Gallus gallus KRR1 KRR1 small subunit processome component

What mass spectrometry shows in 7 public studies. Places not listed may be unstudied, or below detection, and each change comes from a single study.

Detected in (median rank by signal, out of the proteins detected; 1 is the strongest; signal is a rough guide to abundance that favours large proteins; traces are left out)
* chondrogenic micromass culture [no. 1200 of 5900 (1 study)]
* DT40 cells [no. 1200 of 5100 (2 studies, 1200 to 1300)]
* bursa of Fabricius (Gallus gallus with Reticuloendotheliosis virus) [no. 1900 of 5600 (1 study)]
* midbrain [no. 2100 of 5800 (1 study)]
* liver [no. 2700 of 5300 (1 study)]

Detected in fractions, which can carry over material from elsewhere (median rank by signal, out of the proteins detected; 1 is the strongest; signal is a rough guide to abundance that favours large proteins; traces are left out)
* DT40 cells, chromatin [no. 300 of 4200 (1 study)]

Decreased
* day 15 vs day 1 of chondrogenic culture — chondrogenic micromass cultures from chicken embryonic limb bud chondroprogenitor cells — 1.6-fold (n=3)
* day 6 vs day 1 of chondrogenic culture — chondrogenic micromass cultures from chicken embryonic limb bud chondroprogenitor cells — 2.7-fold (n=3)

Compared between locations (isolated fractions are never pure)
* migrasomes (collagen) vs cell body — Gallus gallus embryo cells — 1.7-fold lower (n=3)